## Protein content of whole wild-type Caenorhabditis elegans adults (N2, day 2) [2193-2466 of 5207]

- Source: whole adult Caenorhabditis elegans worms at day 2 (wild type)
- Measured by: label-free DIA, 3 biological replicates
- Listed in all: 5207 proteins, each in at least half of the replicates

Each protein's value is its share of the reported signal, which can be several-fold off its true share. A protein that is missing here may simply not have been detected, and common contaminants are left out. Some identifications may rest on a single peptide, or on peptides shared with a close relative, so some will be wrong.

2193. Arrestin C-terminal-like domain-containing protein (arrd-14) [O17983] | 39 ppm
2194. HTH OST-type domain-containing protein (mip-2) [P90898] | 39 ppm
2195. Translation initiation factor eIF2B subunit beta (eif-2bbeta) [Q9XWD5] | 39 ppm
2196. Suppressor of forked domain-containing protein (suf-1) [Q19866] | 39 ppm
2197. CUB domain-containing protein (CELE_R10H10.3) [Q21916] | 38 ppm
2198. MICOS complex subunit MIC13 (CELE_W04C9.2) [Q9TZE0] | 38 ppm
2199. Calponin-homology (CH) domain-containing protein (plst-1) [U4PMA7] | 38 ppm
2200. Nuclear cap-binding protein subunit 1 (ncbp-1) [O01763] | 38 ppm
2201. Septin-type G domain-containing protein (unc-61) [Q8I4C9] | 38 ppm
2202. Chitinase-like protein C25A8.4 (cht-3) [Q18143] | 38 ppm
2203. Protein kinase C-like 2 (pkc-2) [P90980] | 38 ppm
2204. Secretory carrier-associated membrane protein (scm-1) [G5EED5] | 38 ppm
2205. Ceramide kinase 1 (cerk-1) [Q9TZI1] | 38 ppm
2206. Nanos-type domain-containing protein (nos-3) [A0A7R9XMZ3] | 38 ppm
2207. Transmembrane protein 53 (C09B8.4) [Q17846] | 38 ppm
2208. Peptidase M14 carboxypeptidase A domain-containing protein (cpd-1) [P91359] | 38 ppm
2209. Zinc carboxypeptidase A 1 (CELE_Y47G6A.19) [A0A7R9SW65] | 38 ppm
2210. Glyoxalase 1 (glod-4) [Q09253] | 38 ppm
2211. CHK kinase-like domain-containing protein (CELE_H06H21.8) [Q7YXH1] | 38 ppm
2212. RNA polymerase II transcription factor SIII p18 subunit (elb-1) [G5ECR7] | 38 ppm
2213. Transthyretin-like family protein (ttr-50) [G5EE48] | 38 ppm
2214. Saposin B-type domain-containing protein (spp-17) [Q8WSN3] | 38 ppm
2215. Tyrosine aminotransferase (tatn-1) [Q93703] | 38 ppm
2216. SGS domain-containing protein (CELE_D1054.3) [Q18949] | 38 ppm
2217. Plasma membrane proteolipid 3 (CELE_T23B3.2) [P91491] | 38 ppm
2218. Probable prefoldin subunit 5 (pfd-5) [Q21993] | 38 ppm
2219. Cleavage stimulation factor 50 kDa subunit (cpf-1) [Q19864] | 38 ppm
2220. Proteasome activator complex subunit 3 (psme-3) [Q95PZ7] | 38 ppm
2221. Prothymosin alpha (CELE_T24B8.3) [Q22719] | 38 ppm
2222. Large ribosomal subunit protein bL17m (mrpl-17) [Q9N3F3] | 38 ppm
2223. tRNA (uracil(54)-C(5))-methyltransferase (trm-2a) [Q9N5L0] | 38 ppm
2224. COP9 signalosome complex subunit 2 (csn-2) [O01422] | 38 ppm
2225. Regulator of microtubule dynamics protein 1 (sup-35) [Q9XWK6] | 38 ppm
2226. C-CAP/cofactor C-like domain-containing protein (cas-2) [O02096] | 38 ppm
2227. Actin-binding lim zn-finger protein limatin involved in axon guidance (unc-115) [Q95QM5] | 38 ppm
2228. SAM domain-containing protein (CELE_F53F8.5) [O62258] | 37 ppm
2229. LUC7 related splicing factor homolog (CELE_Y119D3B.12) [H2L0S8] | 37 ppm
2230. Vesicle-trafficking protein SEC22b (sec-22) [Q94241] | 37 ppm
2231. Sec1 family domain-containing protein 1 (sly-1) [Q20364] | 37 ppm
2232. EGF-like domain-containing protein (C05D12.3) [Q6A4V9] | 37 ppm
2233. Aminopeptidase (anp-1) [Q22317] | 37 ppm
2234. Pre-mRNA-splicing factor SYF1 (syf-1) [P91175] | 37 ppm
2235. Pyridoxal-dependent decarboxylase domain-containing protein 1 (C14H10.3) [B1Q254] | 37 ppm
2236. Uncharacterized peptidase C1-like protein F26E4.3 (F26E4.3) [P90850] | 37 ppm
2237. Tetraspanin (tsp-8) [Q19983] | 37 ppm
2238. Amidase domain-containing protein (CELE_Y53F4B.18) [Q9NAB7] | 37 ppm
2239. RNA polymerase II subunit A C-terminal domain phosphatase (fcp-1) [Q95QG8] | 37 ppm
2240. Emerin homolog 1 (emr-1) [O01971] | 37 ppm
2241. Gamma tubulin complex component protein N-terminal domain-containing protein (gip-1) [Q8ITY3] | 37 ppm
2242. Dienelactone hydrolase domain-containing protein (CELE_D1022.4) [Q18926] | 37 ppm
2243. U4/U6 small nuclear ribonucleoprotein Prp31 (prp-31) [Q9N592] | 37 ppm
2244. Anillin-like protein 2 (ani-2) [Q09994] | 37 ppm
2245. Dynamin-like GTPase OPA1, mitochondrial (eat-3) [Q18965] | 37 ppm
2246. WD_REPEATS_REGION domain-containing protein (CELE_T02H6.1) [A9D0C6] | 37 ppm
2247. ubiquitinyl hydrolase 1 (usp-50) [G5EBW2] | 37 ppm
2248. RNA-binding S4 domain-containing protein (C47B2.9) [Q9U3L4] | 37 ppm
2249. Multidrug resistance-associated protein 5 (mrp-5) [G5EE72] | 37 ppm
2250. DnaJ homolog dnj-2 (dnj-2) [Q17433] | 37 ppm
2251. Transcription factor dpl-1 (dpl-1) [Q22703] | 37 ppm
2252. RanBP2-type domain-containing protein (npp-7) [P91457] | 37 ppm
2253. Monoglyceride lipase faah-4 (faah-4) [Q9U217] | 37 ppm
2254. Alpha-mannosidase (aman-1) [Q20829] | 37 ppm
2255. Translation initiation factor eIF2B subunit epsilon (eif-2bepsilon) [Q18994] | 37 ppm
2256. UBX domain-containing protein 3 (ubxn-3) [H2L056] | 37 ppm
2257. Aquaporin-9 (aqp-8) [Q7Z138] | 37 ppm
2258. T20D4.11-like domain-containing protein (exh-1) [O16405] | 37 ppm
2259. NEDD8-activating enzyme E1 regulatory subunit (ula-1) [Q18217] | 37 ppm
2260. COP9 signalosome complex subunit 5 (csn-5) [P91001] | 36 ppm
2261. Large ribosomal subunit protein uL10m (mrpl-10) [Q21083] | 36 ppm
2262. TWiK family of potassium channels protein 18 (twk-18) [Q18120] | 36 ppm
2263. Fcf2 pre-rRNA processing C-terminal domain-containing protein (CELE_Y49F6B.2) [Q9N4U1] | 36 ppm
2264. SUMO-conjugating enzyme UBC9 (ubc-9) [Q95017] | 36 ppm
2265. RNA exonuclease 4 (CELE_Y17G7B.12) [Q9XXI3] | 36 ppm
2266. Notch ligand osm-11 (osm-11) [O45346] | 36 ppm
2267. Glycoside hydrolase family 1 protein (klo-1) [Q18758] | 36 ppm
2268. BPI1 domain-containing protein (CELE_F10D11.6) [H9G2Z8] | 36 ppm
2269. Probable NADH dehydrogenase [ubiquinone] 1 beta subcomplex subunit 2, mitochondrial (ndub-2) [Q20412] | 36 ppm
2270. DNA-directed RNA polymerase subunit beta (rpc-2) [Q27492] | 36 ppm
2271. GRounDhog (Hedgehog-like family) (grd-14) [O02153] | 36 ppm
2272. RRM domain-containing protein (rbm-7) [Q9XWV4] | 36 ppm
2273. LUC7-related splicing factor homolog (luc-7L) [Q09217] | 36 ppm
2274. Putative pyrroline-5-carboxylate reductase 4 (pycr-4) [Q20848] | 36 ppm
2275. Leukocyte cell-derived chemotaxin-2 homolog (lect-2) [Q21241] | 36 ppm
2276. Protein bicaudal D homolog (bicd-1) [V6CJ04] | 36 ppm
2277. Pyridine nucleotide-disulfide oxidoreductase domain-containing protein 2 (CELE_F37C4.6) [O61196] | 36 ppm
2278. RNA helicase (CELE_Y54G11A.3) [Q9XVZ6] | 36 ppm
2279. Dipeptidyl Peptidase Four (IV) family (dpf-3) [H2KZK7] | 36 ppm
2280. DUF3456 domain-containing protein (CELE_F01F1.15) [Q95QN1] | 36 ppm
2281. Chromatin target of PRMT1 protein C-terminal domain-containing protein (CELE_Y92H12BR.2) [Q9BPN9] | 36 ppm
2282. Protein FMC1 homolog (C29E4.12) [Q8MNU8] | 36 ppm
2283. Uncharacterized protein (CELE_F10E7.6) [Q19303] | 36 ppm
2284. PIN domain-containing protein (CELE_F30A10.9) [Q93638] | 36 ppm
2285. Probable NADH dehydrogenase [ubiquinone] iron-sulfur protein 6, mitochondrial (nduf-6) [Q19724] | 36 ppm
2286. Tubulin alpha-3 chain (mec-12/tba-2) [P91910] | 36 ppm
2287. Methylosome subunit pICln (icln-1) [G5EG22] | 36 ppm
2288. Tubulin beta-1 chain (mec-7/tbb-2/tbb-4) [P12456] | 36 ppm
2289. Lipase lipl-5 (lipl-5/lipl-3) [O61866] | 36 ppm
2290. Cytoplasmic tRNA 2-thiolation protein 1 (tut-1) [O76365] | 36 ppm
2291. Nuclear pore complex protein 15 (npp-15) [P34343] | 36 ppm
2292. Cysteine-rich protein 1 (mlp-1) [Q9GP96] | 35 ppm
2293. hydroxyacylglutathione hydrolase (CELE_Y17G7B.3) [Q9XXJ1] | 35 ppm
2294. Sodium-dependent multivitamin transporter (slc-5a12) [Q23616] | 35 ppm
2295. ADF-H domain-containing protein (CELE_Y50D7A.10) [Q8IAA5] | 35 ppm
2296. Rieske domain-containing protein (CELE_F20D6.11) [Q19655] | 35 ppm
2297. WD repeat and FYVE domain-containing protein 2 (wdfy-2) [Q18964] | 35 ppm
2298. ZM domain-containing protein (CELE_F41B4.1) [Q966J6] | 35 ppm
2299. Regulator of nonsense transcripts 1 (smg-2) [O76512] | 35 ppm
2300. Serine/threonine-protein kinase VRK1 (vrk-1) [Q19848] | 35 ppm
2301. Small-subunit processome (CELE_F27C1.6) [P91280] | 35 ppm
2302. WD_REPEATS_REGION domain-containing protein (npp-23) [Q17872] | 35 ppm
2303. Probable V-type proton ATPase subunit F (vha-9) [Q23680] | 35 ppm
2304. GLH-binding kinase 1 (kgb-1) [O44408] | 35 ppm
2305. Alpha,alpha-trehalose-phosphate synthase [UDP-forming] 2 (tps-2) [O45380] | 35 ppm
2306. Galectin (C53D6.7) [Q18813] | 35 ppm
2307. Protein HGH1 homolog (CELE_Y54H5A.2) [Q9BL64] | 35 ppm
2308. Beta-hexosaminidase A (hex-1) [Q22492] | 35 ppm
2309. AB hydrolase-1 domain-containing protein (abhd-3.1) [Q9U1Z6] | 35 ppm
2310. RNA-binding protein Musashi homolog 1 (msi-1) [G5EFS2] | 35 ppm
2311. Serine protease inhibitor swm-1 (swm-1) [Q18158] | 35 ppm
2312. Nematode cuticle collagen N-terminal domain-containing protein (col-73) [P91250] | 35 ppm
2313. Uncharacterized protein F52C9.3 (F52C9.3) [Q10123] | 35 ppm
2314. Atypical kinase coq-8, mitochondrial (coq-8) [Q18486] | 35 ppm
2315. Odorant response abnormal protein 4 (odr-4) [Q8I7F8] | 35 ppm
2316. 39S ribosomal protein L55, mitochondrial (mrpl-55) [Q9TYJ8] | 35 ppm
2317. PUM-HD domain-containing protein (puf-11) [Q8IU00] | 35 ppm
2318. All trans-polyprenyl-diphosphate synthase PDSS1 (coq-1) [P91093] | 35 ppm
2319. Amphiphysin (amph-1) [Q21004] | 35 ppm
2320. Alpha-1,3/1,6-mannosyltransferase ALG2 (algn-2) [Q19265] | 35 ppm
2321. Nematode cuticle collagen N-terminal domain-containing protein (col-98) [O17805] | 35 ppm
2322. Translocon-associated protein subunit beta (CELE_K08F4.3) [Q21352] | 35 ppm
2323. Large ribosomal subunit protein mL52 (CELE_Y95D11A.1) [Q9U1P7] | 35 ppm
2324. Arf-GAP domain-containing protein (smap-1) [O18181] | 35 ppm
2325. Nuclear hormone receptor family member nhr-49 (nhr-49) [O45666] | 35 ppm
2326. Mitochondrial scaffolding protein 1 (mics-1) [Q22638] | 35 ppm
2327. DUF4440 domain-containing protein (CELE_F19F10.3) [O01516] | 35 ppm
2328. GH18 domain-containing protein (chil-10) [Q18607] | 35 ppm
2329. Putative esterase F42H10.6 (F42H10.6) [P34419] | 34 ppm
2330. RRM domain-containing protein (hrpf-2) [Q8MXR2] | 34 ppm
2331. Nuclear Pore complex Protein (npp-3) [Q21436] | 34 ppm
2332. Triokinase/FMN cyclase (CELE_W02H5.8) [Q9N5C4] | 34 ppm
2333. Protein disulfide isomerase crld-1 (crld-1) [Q19267] | 34 ppm
2334. 28S ribosomal protein S18a, mitochondrial (mrps-18a) [Q95PY4] | 34 ppm
2335. Dolichol-phosphate mannosyltransferase subunit 1 (dpm-1) [Q9TYJ7] | 34 ppm
2336. Ubiquitin-fold modifier-conjugating enzyme 1 (ufc-1) [Q03598] | 34 ppm
2337. Ribosomal RNA-processing protein 42 (exos-7) [G5EDS8] | 34 ppm
2338. Myosin regulatory light chain (mlc-4) [Q09510] | 34 ppm
2339. DDB1- and CUL4-associated factor 13 (dcaf-13) [Q23494] | 34 ppm
2340. Putative cuticle collagen 80 (col-80) [Q09456] | 34 ppm
2341. Probable small nuclear ribonucleoprotein F (snr-5) [P34659] | 34 ppm
2342. 3-dehydrosphinganine reductase (CELE_Y37E11AM.3) [U4PBL3] | 34 ppm
2343. THO complex subunit 2 (CELE_T21B10.3) [Q22624] | 34 ppm
2344. Putative syntaxin-5 (syx-5) [Q20797] | 34 ppm
2345. Glutamate carboxypeptidase 2 homolog (gcp-2.1) [P91406] | 34 ppm
2346. Major facilitator superfamily (MFS) profile domain-containing protein (C46C2.2) [Q18655] | 34 ppm
2347. Prolyl carboxy peptidase like protein 5 (pcp-5) [P34676] | 34 ppm
2348. Ubiquitin thioesterase otubain-like (otub-1) [Q9XVR6] | 34 ppm
2349. 1-phosphatidylinositol-5-phosphate 4-kinase (ppk-2) [Q9BL73] | 34 ppm
2350. UBX domain-containing protein 6 (ubxn-6) [Q8WTJ4] | 34 ppm
2351. Heavy metal tolerance factor 1 (hmt-1) [G5EFD4] | 34 ppm
2352. Protein BFR2 (aatf-1) [Q9GUM5] | 34 ppm
2353. Serine/arginine repetitive matrix protein 2-like (CELE_F49C12.15) [G5EEX7] | 34 ppm
2354. Tropomodulin (unc-94) [O01479] | 34 ppm
2355. B-box type zinc finger protein ncl-1 (ncl-1) [P34611] | 34 ppm
2356. Acyl-CoA dehydrogenase family member 9, mitochondrial (acdh-13) [H2KYN3] | 34 ppm
2357. Cell death protein 4 (ced-4) [P30429] | 34 ppm
2358. TLC domain-containing protein (CELE_Y48G8AL.13) [Q9BL09] | 34 ppm
2359. Cytochrome P450 (cyp-29a2) [G5EC97] | 34 ppm
2360. Telomere_reg-2 domain-containing protein (CELE_F55A12.5) [O01756] | 34 ppm
2361. rRNA-processing protein FYV7 (CELE_F10E9.11) [Q95QL6] | 34 ppm
2362. Phosphatidylserine decarboxylase proenzyme, mitochondrial (psd-1) [Q10949] | 34 ppm
2363. SHSP domain-containing protein (hsp-17) [Q20660] | 33 ppm
2364. PX domain-containing protein (snx-1) [Q9GYJ9] | 33 ppm
2365. Nucleolar protein 6 (nol-6) [Q95XY4] | 33 ppm
2366. RanBD1 domain-containing protein (ran-5) [Q21961] | 33 ppm
2367. Uncharacterized protein F36G3.2 (F36G3.2) [Q09318] | 33 ppm
2368. Delta(9)-fatty-acid desaturase fat-7 (fat-7/fat-6) [G5EGH6] | 33 ppm
2369. RING-type domain-containing protein (CELE_R74.8) [O45722] | 33 ppm
2370. protein-histidine N-methyltransferase (set-27) [Q9BL48] | 33 ppm
2371. Nuclear cap-binding protein subunit 2 (ncbp-2) [Q93594] | 33 ppm
2372. Synaptonemal complex protein SYP-1 (syp-1) [G5EGS8] | 33 ppm
2373. Meiotic spindle formation protein mei-1 (mei-1) [P34808] | 33 ppm
2374. Nematode cuticle collagen N-terminal domain-containing protein (col-106) [Q8MXT6] | 33 ppm
2375. RNA helicase (CELE_Y94H6A.5) [Q688Z3] | 33 ppm
2376. C3H1-type domain-containing protein (rbm-26) [A0A2K5ATS7] | 33 ppm
2377. WD_REPEATS_REGION domain-containing protein (CELE_Y45F10D.7) [O62477] | 33 ppm
2378. Putative 1-acyl-sn-glycerol-3-phosphate acyltransferase acl-2 (acl-2) [Q22267] | 33 ppm
2379. Conserved oligomeric Golgi complex subunit 1 (cogc-1) [G5EE66] | 33 ppm
2380. Small ribosomal subunit protein uS12m (mrps-12) [Q9XTY5] | 33 ppm
2381. Splicing factor 3A subunit 2 (repo-1) [Q19335] | 33 ppm
2382. Serine racemase (serr-1) [Q93968] | 33 ppm
2383. MAD (Yeast Mitosis arrest DeFicient) related (mdf-1) [G5EFM0] | 33 ppm
2384. LIN-24 (Twenty-four) Like (lntl-1) [H2KYP1] | 33 ppm
2385. Stromal interaction molecule 1 (stim-1) [G5EF60] | 33 ppm
2386. Chromatin target of PRMT1 protein C-terminal domain-containing protein (aly-1) [Q17561] | 33 ppm
2387. Steroidogenic acute regulatory-like protein 1 (strl-1) [O17883] | 33 ppm
2388. SXP/RAL-2 family protein Ani s 5-like cation-binding domain-containing protein (srlf-7) [Q18577] | 33 ppm
2389. Probable urocanate hydratase (Y51H4A.7) [Q9NAE2] | 33 ppm
2390. 18S rRNA aminocarboxypropyltransferase (CELE_F52C12.2) [Q95X18] | 33 ppm
2391. CAAX prenyl protease 1 homolog (fce-1) [Q9XVE5] | 33 ppm
2392. ZM domain-containing protein (CELE_F56C9.6) [H2KY89] | 33 ppm
2393. Ground-like domain-containing protein (grd-5) [O16462] | 33 ppm
2394. uS12 prolyl 3-hydroxylase (C17G10.1) [Q09973] | 33 ppm
2395. Flap endonuclease 1 (crn-1) [Q9N3T2] | 33 ppm
2396. Pre-mRNA polyadenylation factor Fip1 domain-containing protein (fipp-1) [A0A164D3G3] | 33 ppm
2397. Major sperm protein (CELE_F21H7.5) [O45386] | 33 ppm
2398. Ensconsin (CELE_M01B12.4) [H2KZB7] | 33 ppm
2399. Uncharacterized protein T27F2.1 (T27F2.1) [Q22836] | 33 ppm
2400. DUF7596 domain-containing protein (C01B10.11) [Q3Y3Z9] | 33 ppm
2401. Transcription initiation factor IIF subunit alpha (gtf-2f1) [Q17558] | 33 ppm
2402. Signal peptidase complex subunit 1 (spcs-1) [O44953] | 33 ppm
2403. Small-subunit processome Utp12 domain-containing protein (CELE_F13H8.2) [Q19433] | 33 ppm
2404. ATPase morc-1 (morc-1) [Q23243] | 33 ppm
2405. Ras-related GTP-binding protein C (ragc-1) [G5EGB3] | 33 ppm
2406. Alpha-(1,3)-fucosyltransferase fut-3 (fut-3) [G5EFP5] | 33 ppm
2407. Large ribosomal subunit protein bL9m (mrpl-9) [Q95X39] | 33 ppm
2408. Probable histone chaperone asf-1-like protein (asfl-1/unc-85) [Q17603] | 33 ppm
2409. 5'-3' exoribonuclease 2 homolog (xrn-2) [Q9U299] | 32 ppm
2410. Fucose-specific lectin (CELE_F52E4.5) [Q20675] | 32 ppm
2411. Ras-associating domain-containing protein (lin-33) [Q9TYQ5] | 32 ppm
2412. Aromatic-L-amino-acid decarboxylase (bas-1) [O45137] | 32 ppm
2413. EGF-like domain-containing protein (CELE_F40A3.2) [O16265] | 32 ppm
2414. DAZ protein 1 (daz-1) [Q20870] | 32 ppm
2415. WD_REPEATS_REGION domain-containing protein (snrp-40.2) [O02097] | 32 ppm
2416. Smu-1 suppressor of mec-8 and unc-52 protein (smu-1) [G5EEG7] | 32 ppm
2417. Polypeptide N-acetylgalactosaminyltransferase 4 (gly-4) [Q8I136] | 32 ppm
2418. Histone-lysine N-methyltransferase set-18 (set-18) [Q8I4F7] | 32 ppm
2419. Glutathione S-transferase 4 (gst-4) [Q21355] | 32 ppm
2420. DDRGK domain-containing protein 1 (ufbp-1) [P34623] | 32 ppm
2421. SWI/SNF chromatin-remodeling accessory subunit 2 (swsn-2.2/ham-3) [O02101] | 32 ppm
2422. DNA damage-binding protein 1 (ddb-1) [Q21554] | 32 ppm
2423. Putative exosome complex component RRP41 (exos-4.1) [Q17533] | 32 ppm
2424. Prion-like-(Q/N-rich)-domain-bearing protein (pqn-70) [Q7JLH5] | 32 ppm
2425. CRAL-TRIO domain-containing protein (C11H1.9) [Q5WRP2] | 32 ppm
2426. CDK5RAP3 protein homolog (cdkr-3) [Q9U2Y2] | 32 ppm
2427. Inhibitor of nuclear factor kappa-B kinase epsilon subunit homolog 1 (ikke-1) [P32742] | 32 ppm
2428. Charged multivesicular body protein 6 (vps-20) [Q9BL60] | 32 ppm
2429. Cytochrome c oxidase subunit 5A, mitochondrial (cox-5A) [P55954] | 32 ppm
2430. J domain-containing protein (dnj-30) [Q95Y44] | 32 ppm
2431. CRAL-TRIO domain-containing protein (cgr-1) [Q22824] | 32 ppm
2432. Uncharacterized protein (B0454.5) [O17168] | 32 ppm
2433. Uncharacterized protein (C08F8.3) [S6FN37] | 32 ppm
2434. Ribosomal RNA-processing protein 8 (rrp-8) [O44410] | 32 ppm
2435. Histone acetyltransferase type B catalytic subunit (hat-1) [Q21484] | 32 ppm
2436. Protein VAC14 homolog (vacl-14) [Q21225] | 32 ppm
2437. Synaptonemal complex protein 4 (syp-4) [Q9N5K3] | 32 ppm
2438. TPR_REGION domain-containing protein (ddl-3) [Q9XW00] | 31 ppm
2439. glucuronosyltransferase (ugt-1) [Q17403] | 31 ppm
2440. Activin_recp domain-containing protein (CELE_Y4C6B.7) [Q7YZG3] | 31 ppm
2441. Protein arginine N-methyltransferase 7 (prmt-7) [Q9XW42] | 31 ppm
2442. Fanconi anemia group I protein (CELE_D2030.3) [P90790] | 31 ppm
2443. C-type lectin domain-containing protein (clec-266) [H2KZ07] | 31 ppm
2444. DNA-directed RNA polymerase III subunit RPC3 (let-611) [Q8IG67] | 31 ppm
2445. Glycine Rich Secreted Protein (grsp-1) [Q7YWQ8] | 31 ppm
2446. Endoplasmic reticulum oxidoreductin-1 (ero-1) [Q7YTU4] | 31 ppm
2447. Probable 26S proteasome non-ATPase regulatory subunit 9 (psmd-9) [Q10920] | 31 ppm
2448. NudC domain-containing protein 1 (C44E4.5) [A6PVA1] | 31 ppm
2449. Bifunctional 3'-phosphoadenosine 5'-phosphosulfate synthase pps-1 (pps-1) [A0A061AE05] | 31 ppm
2450. Mitochondrial 2-oxodicarboxylate carrier (slc-25a21) [O62347] | 31 ppm
2451. Pre-mRNA-splicing factor Syf1/CRNKL1-like C-terminal HAT-repeats domain-containing protein (syf-3) [A9D4S6] | 31 ppm
2452. L-dopachrome isomerase (mif-1) [Q9U228] | 31 ppm
2453. PID domain-containing protein (dab-1) [A0A486WXX8] | 31 ppm
2454. Anion exchange protein (abts-1) [B3WFV9] | 31 ppm
2455. Uncharacterized protein R144.12 (R144.12) [Q629J5] | 31 ppm
2456. Reticulon-4-interacting protein 1, mitochondrial (rad-8) [Q4W4Z2] | 31 ppm
2457. THUMP domain-containing protein (thum-1) [O61900] | 31 ppm
2458. Trafficking protein particle complex subunit 3 homolog (trpp-3) [P34605] | 31 ppm
2459. Epimerase domain-containing protein (perm-1) [Q22090] | 31 ppm
2460. Vacuolar protein sorting-associated protein 18 homolog (vps-18) [Q23194] | 31 ppm
2461. Serine/threonine-protein phosphatase 2A activator (CELE_Y71H2AM.20) [Q9BL35] | 31 ppm
2462. Paired amphipathic helix protein sin-3 (sin-3) [A5JYW9] | 31 ppm
2463. E3 ubiquitin-protein ligase UBR5 (ubr-5) [G5EDT9] | 31 ppm
2464. Nuclear export mediator factor NEMF (CELE_Y82E9BR.18) [Q9BKR5] | 31 ppm
2465. Lipoprotein (C01G6.3) [Q17572] | 31 ppm
2466. Uncharacterized protein F13E6.1 (F13E6.1) [P55326] | 31 ppm